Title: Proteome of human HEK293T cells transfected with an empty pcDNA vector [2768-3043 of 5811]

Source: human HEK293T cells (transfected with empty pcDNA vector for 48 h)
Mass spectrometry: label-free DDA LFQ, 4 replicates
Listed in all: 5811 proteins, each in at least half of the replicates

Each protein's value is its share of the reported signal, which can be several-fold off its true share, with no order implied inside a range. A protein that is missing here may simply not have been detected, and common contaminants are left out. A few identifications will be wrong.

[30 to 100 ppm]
Angio-associated migratory cell protein (AAMP); Multidrug resistance-associated protein 1 (ABCC1); ATP-binding cassette sub-family D member 1 (ABCD1); Costars family protein ABRACL (ABRACL); Cytoplasmic aconitate hydratase (ACO1); Lysosomal acid phosphatase (ACP2); Disintegrin and metalloproteinase domain-containing protein 10 (ADAM10); Adipose-secreted signaling protein (ADISSP); ADP-ribosylhydrolase ARH3 (ADPRS); N(4)-(beta-N-acetylglucosaminyl)-L-asparaginase (AGA).
1-acyl-sn-glycerol-3-phosphate acyltransferase alpha (AGPAT1); Type-1 angiotensin II receptor-associated protein (AGTRAP); AP-2 complex subunit sigma (AP2S1); Amyloid-beta precursor protein (APP); Arfaptin-1 (ARFIP1); Rho guanine nucleotide exchange factor 2 (ARHGEF2); E3 ubiquitin-protein ligase ARIH1 (ARIH1); ADP-ribosylation factor-like protein 6-interacting protein 4 (ARL6IP4); V-type proton ATPase subunit F (ATP6V1F); Beta-2-microglobulin (B2M).
BPTF-associated chromatin complex component 1 (BACC1); 2-oxoisovalerate dehydrogenase subunit beta, mitochondrial (BCKDHB); Polycomb complex protein BMI-1 (BMI1); Biorientation of chromosomes in cell division protein 1-like 1 (BOD1L1); BLOC-1-related complex subunit 6 (BORCS6); Lys-63-specific deubiquitinase BRCC36 (BRCC3); Bromodomain-containing protein 8 (BRD8); BRI3-binding protein (BRI3BP); Uncharacterized protein C11orf98 (C11orf98); UPF0461 protein C5orf24 (C5orf24).
Splicing factor C9orf78 (C9orf78); Calcium-binding protein 39 (CAB39); Calcium-regulated heat-stable protein 1 (CARHSP1); Probable cysteine--tRNA ligase, mitochondrial (CARS2); Chromobox protein homolog 1 (CBX1); Thyroid transcription factor 1-associated protein 26 (CCDC59); Cyclin-K (CCNK); Leukocyte surface antigen CD47 (CD47); CD9 antigen (CD9); Translation initiation factor eIF2 assembly protein (CDC123).
Cdc42 effector protein 1 (CDC42EP1); CDP-diacylglycerol--inositol 3-phosphatidyltransferase (CDIPT); Cyclin-dependent kinase 9 (CDK9); CDKN2A-interacting protein (CDKN2AIP); Craniofacial development protein 1 (CFDP1); Cingulin (CGN); Chromodomain-helicase-DNA-binding protein 8 (CHD8); Metal transporter CNNM3 (CNNM3); Cytochrome c oxidase assembly factor 3 homolog, mitochondrial (COA3); 2-methoxy-6-polyprenyl-1,4-benzoquinol methylase, mitochondrial (COQ5).
Carnitine O-acetyltransferase (CRAT); CTD small phosphatase-like protein 2 (CTDSPL2); Pre-mRNA-splicing factor CWC25 homolog (CWC25); Cytoplasmic FMR1-interacting protein 1 (CYFIP1); DCN1-like protein 5 (DCUN1D5); N(G),N(G)-dimethylarginine dimethylaminohydrolase 1 (DDAH1); ATP-dependent RNA helicase DDX19A (DDX19A); Derlin-1 (DERL1); Dihydrofolate reductase (DHFR); Dehydrogenase/reductase SDR family member 4 (DHRS4).
Developmentally-regulated GTP-binding protein 2 (DRG2); Dual specificity protein phosphatase 3 (DUSP3); Ethylmalonyl-CoA decarboxylase (ECHDC1); EF-hand domain-containing protein D2 (EFHD2); Ephrin-B1 (EFNB1); Translation initiation factor eIF2B subunit delta (EIF2B4); Very long chain fatty acid elongase 5 (ELOVL5); ER membrane protein complex subunit 10 (EMC10); ER membrane protein complex subunit 4 (EMC4); Ectonucleotide pyrophosphatase/phosphodiesterase family member 1 (ENPP1).
Band 4.1-like protein 5 (EPB41L5); Epsin-1 (EPN1); Epidermal growth factor receptor substrate 15 (EPS15); Endoplasmic reticulum lectin 1 (ERLEC1); Erlin-1 (ERLIN1); Persulfide dioxygenase ETHE1, mitochondrial (ETHE1); Exocyst complex component 2 (EXOC2); Exosome complex component CSL4 (EXOSC1); Junctional adhesion molecule A (F11R); Acyl-CoA 6-desaturase (FADS2).
rRNA-processing protein FCF1 homolog (FCF1); Ferredoxin-2, mitochondrial (FDX2); Peptidyl-prolyl cis-trans isomerase FKBP7 (FKBP7); FAD synthase (FLAD1); Forkhead box protein C1 (FOXC1); Forkhead box protein K1 (FOXK1); 40S small subunit processome assembly factor 1 (FSAF1); Gamma-aminobutyric acid receptor-associated protein-like 2 (GABARAPL2); Glutamate--cysteine ligase regulatory subunit (GCLM); ADP-ribosylation factor-binding protein GGA3 (GGA3).
Gamma-glutamylcyclotransferase (GGCT); DNA replication complex GINS protein PSF3 (GINS3); Gap junction alpha-1 protein (GJA1); Guanine nucleotide-binding protein G(i) subunit alpha-1 (GNAI1); Glucosamine-6-phosphate deaminase 1 (GNPDA1); Gephyrin (GPHN); G protein-coupled receptor kinase 6 (GRK6); Glutathione synthetase (GSS); Glutathione S-transferase Mu 2 (GSTM2); Transcription initiation factor IIB (GTF2B).
GTP-binding protein 1 (GTPBP1); Histidine--tRNA ligase, mitochondrial (HARS2); Huntingtin-interacting protein 1-related protein (HIP1R); Heparan sulfate 2-O-sulfotransferase 1 (HS2ST1); 3-keto-steroid reductase/17-beta-hydroxysteroid dehydrogenase 7 (HSD17B7); Protein HTATIP2 (HTATIP2); Intraflagellar transport protein 27 homolog (IFT27); Insulin-like growth factor 1 receptor (IGF1R); Integrator complex subunit 1 (INTS1); Integrator complex subunit 13 (INTS13).
Integrator complex subunit 14 (INTS14); Importin-11 (IPO11); Importin-8 (IPO8); Immunity-related GTPase family Q protein (IRGQ); Interferon-stimulated 20 kDa exonuclease-like 2 (ISG20L2); Lysine-specific demethylase 5B (KDM5B); Importin subunit alpha-7 (KPNA6); Serine beta-lactamase-like protein LACTB, mitochondrial (LACTB); Protein LRATD2 (LRATD2); Leucine-rich repeat and WD repeat-containing protein 1 (LRWD1).
U6 snRNA-associated Sm-like protein LSm7 (LSM7); ADP-ribose glycohydrolase MACROD1 (MACROD1); Protein max (MAX); Membrane-bound acylglycerophosphatidylinositol O-acyltransferase MBOAT7 (MBOAT7); Germinal-center associated nuclear protein (MCM3AP); Chromatin modification-related protein MEAF6 (MEAF6); Enoyl-[acyl-carrier-protein] reductase, mitochondrial (MECR); Mitofusin-1 (MFN1); MAX gene-associated protein (MGA); MMS19 nucleotide excision repair protein homolog (MMS19).
MOB-like protein phocein (MOB4); Mannose-P-dolichol utilization defect 1 protein (MPDU1); M-phase phosphoprotein 6 (MPHOSPH6); 55 kDa erythrocyte membrane protein (MPP1); Myelin protein zero-like protein 1 (MPZL1); Large ribosomal subunit protein mL51 (MRPL51); Small ribosomal subunit protein bS21m (MRPS21); Small ribosomal subunit protein uS3m (MRPS24); Methionine-R-sulfoxide reductase B2, mitochondrial (MSRB2); NADH-ubiquinone oxidoreductase chain 5 (MT-ND5).
Transcription termination factor 3, mitochondrial (MTERF3); Mitochondrial ribosome-associated GTPase 1 (MTG1); Gamma-soluble NSF attachment protein (NAPG); NBAS subunit of NRZ tethering complex (NBAS); Condensin-2 complex subunit D3 (NCAPD3); Nuclear cap-binding protein subunit 2 (NCBP2); NADH dehydrogenase [ubiquinone] 1 beta subcomplex subunit 1 (NDUFB1); Serine/threonine-protein kinase Nek9 (NEK9); Merlin (NF2); Omega-amidase NIT2 (NIT2).
Histone-lysine N-methyltransferase NSD2 (NSD2); Histone-lysine N-methyltransferase NSD3 (NSD3); 5-cytosine rRNA methyltransferase NSUN4 (NSUN4); 5'-nucleotidase domain-containing protein 3 (NT5DC3); N-terminal Xaa-Pro-Lys N-methyltransferase 1 (NTMT1); Acyl-coenzyme A diphosphatase NUDT19 (NUDT19); Obscurin-like protein 1 (OBSL1); Protein odr-4 homolog (ODR4); Oxysterol-binding protein-related protein 9 (OSBPL9); tRNA N6-adenosine threonylcarbamoyltransferase (OSGEP).
3-oxoacyl-[acyl-carrier-protein] synthase, mitochondrial (OXSM); Protein PALS1 (PALS1); Partitioning defective 3 homolog (PARD3); Pterin-4-alpha-carbinolamine dehydratase (PCBD1); Propionyl-CoA carboxylase alpha chain, mitochondrial (PCCA); Propionyl-CoA carboxylase beta chain, mitochondrial (PCCB); Protocadherin-7 (PCDH7); Programmed cell death protein 2-like (PDCD2L); Programmed cell death protein 4 (PDCD4); Peptide deformylase, mitochondrial (PDF).
PDZ and LIM domain protein 7 (PDLIM7); Pyridoxal kinase (PDXK); Profilin-2 (PFN2); PHD finger protein 10 (PHF10); Phosphorylase b kinase regulatory subunit alpha, skeletal muscle isoform (PHKA1); GPI-anchor transamidase (PIGK); PIH1 domain-containing protein 1 (PIH1D1); Putative phospholipase B-like 2 (PLBD2); 1-phosphatidylinositol 4,5-bisphosphate phosphodiesterase gamma-1 (PLCG1); Plasminogen receptor (KT) (PLGRKT).
Plexin-B2 (PLXNB2); Podocalyxin (PODXL); DNA polymerase epsilon catalytic subunit A (POLE); DNA polymerase subunit gamma-1 (POLG); DNA-directed RNA polymerases I and III subunit RPAC2 (POLR1D); Peptidyl-prolyl cis-trans isomerase-like 3 (PPIL3); Protein phosphatase 1F (PPM1F); Serine/threonine-protein phosphatase 2A 65 kDa regulatory subunit A beta isoform (PPP2R1B); Serine/threonine-protein phosphatase 4 regulatory subunit 3A (PPP4R3A); Serine/threonine-protein phosphatase 6 catalytic subunit (PPP6C).
DNA primase large subunit (PRIM2); cAMP-dependent protein kinase catalytic subunit alpha (PRKACA); Proteasome activator complex subunit 2 (PSME2); Pentatricopeptide repeat-containing protein 1, mitochondrial (PTCD1); Pseudouridylate synthase 7 homolog (PUS7); Sulfhydryl oxidase 2 (QSOX2); Ras-related protein Rab-34 (RAB34); Ras-related protein Rab-9A (RAB9A); RPA-related protein RADX (RADX); Probable arginine--tRNA ligase, mitochondrial (RARS2).
Putative RNA-binding protein 15B (RBM15B); RNA binding motif protein, X-linked-like-1 (RBMXL1); RalBP1-associated Eps domain-containing protein 1 (REPS1); Oligoribonuclease, mitochondrial (REXO2); RAD50-interacting protein 1 (RINT1); Ribonuclease T2 (RNASET2); E3 ubiquitin-protein ligase RNF114 (RNF114); Rho-associated protein kinase 1 (ROCK1); Ribose-5-phosphate isomerase (RPIA); Ribonuclease P protein subunit p38 (RPP38).
Active regulator of SIRT1 (RPS19BP1); Ribosomal protein eS27-like (RPS27L); Ras-related protein R-Ras2 (RRAS2); Ribosomal RNA processing protein 36 homolog (RRP36); Probable ribosome biogenesis protein RLP24 (RSL24D1); Protein S100-A13 (S100A13); Sterile alpha motif domain-containing protein 1 (SAMD1); DNA-binding protein SATB2 (SATB2); SCY1-like protein 2 (SCYL2); Protein transport protein Sec24B (SEC24B).
Septin-8 (SEPTIN8); Mitochondrial ornithine transporter 1 (SLC25A15); Solute carrier family 2, facilitated glucose transporter member 1 (SLC2A1); Sarcolemmal membrane-associated protein (SLMAP); Ribosome biogenesis protein SLX9 homolog (SLX9); Small acidic protein (SMAP); Spermine synthase (SMS); Sorting nexin-1 (SNX1); Sorting nexin-9 (SNX9); Transcription factor Sp1 (SP1).
Transcription factor Sp3 (SP3); Protein SPT2 homolog (SPTY2D1); Metalloreductase STEAP3 (STEAP3); Serine/threonine-protein kinase 26 (STK26); Synaptophysin-like protein 1 (SYPL1); Transforming acidic coiled-coil-containing protein 1 (TACC1); Thymocyte nuclear protein 1 (THYN1); Transmembrane emp24 domain-containing protein 3 (TMED3); Transmembrane protein 115 (TMEM115); Cell cycle control protein 50A (TMEM30A).
Trimeric intracellular cation channel type B (TMEM38B); Transmembrane protein 65 (TMEM65); Sigma intracellular receptor 2 (TMEM97); Thiol S-methyltransferase TMT1A (TMT1A); 182 kDa tankyrase-1-binding protein (TNKS1BP1); Target of Myb1 membrane trafficking protein (TOM1); DNA topoisomerase 2-binding protein 1 (TOPBP1); Mitochondrial tRNA-specific 2-thiouridylase 1 (TRMU); Tetraspanin-3 (TSPAN3); Tetratricopeptide repeat protein 4 (TTC4).
Dual specificity protein kinase TTK (TTK); Thioredoxin reductase 1, cytoplasmic (TXNRD1); Ubiquitin-like modifier-activating enzyme 5 (UBA5); Ubiquitin-associated domain-containing protein 2 (UBAC2); Ubiquitin-conjugating enzyme E2 C (UBE2C); Ubinuclein-2 (UBN2); Ubiquitin-fold modifier 1 (UFM1); BRCA1-A complex subunit RAP80 (UIMC1); Ubiquinol-cytochrome c reductase complex assembly factor 1 (UQCC1); Ubiquitin carboxyl-terminal hydrolase 19 (USP19).
Valine--tRNA ligase, mitochondrial (VARS2); Vacuolar ATPase assembly integral membrane protein VMA21 (VMA21); Vacuole membrane protein 1 (VMP1); Vacuolar protein sorting-associated protein 45 (VPS45); Vacuolar protein sorting-associated protein 4B (VPS4B); WD repeat-containing protein 48 (WDR48); Serine/threonine-protein kinase WNK1 (WNK1); Transcriptional coactivator YAP1 (YAP1); Protein YIF1B (YIF1B); Zinc finger and BTB domain-containing protein 10 (ZBTB10).
Zinc finger protein 148 (ZNF148); Zinc finger protein 318 (ZNF318); Zinc finger protein 428 (ZNF428); Zinc finger protein 593 (ZNF593); Cytoplasmic 60S subunit biogenesis factor ZNF622 (ZNF622); Zinc finger protein 687 (ZNF687).